LOC100794066 (UTP--glucose-1-phosphate uridylyltransferase) in Glycine max

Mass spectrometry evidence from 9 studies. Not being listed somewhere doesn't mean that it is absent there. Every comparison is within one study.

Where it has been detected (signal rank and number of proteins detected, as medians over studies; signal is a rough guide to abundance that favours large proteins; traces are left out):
- root | #180 of 5500 (1 study)
- radicle | #460 of 3100 (1 study)
- leaf | #660 of 1800 (4 studies, 540 to 1300)
- leaf (Glycine max with Tetranychus urticae) | #530 of 840 (1 study)
- miso (microbial community with Glycine max) | #760 of 1200 (1 study)
- alternative protein food | #1600 of 4300 (1 study)
- seed | #1700 of 3500 (1 study)